MRPL21 – mitochondrial ribosomal protein L21, Equus caballus

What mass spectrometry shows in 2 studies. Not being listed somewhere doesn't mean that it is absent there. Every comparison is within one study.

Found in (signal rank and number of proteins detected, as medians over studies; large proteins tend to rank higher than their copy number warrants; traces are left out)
  left ventricle; no. 1800 of 3600 (2 studies, 1100 to 2400)
  left atrium; no. 1900 of 3800 (2 studies, 1300 to 2500)
  right atrium; no. 2100 of 3900 (2 studies, 1400 to 2800)
  right ventricle; no. 2600 of 4600 (1 study)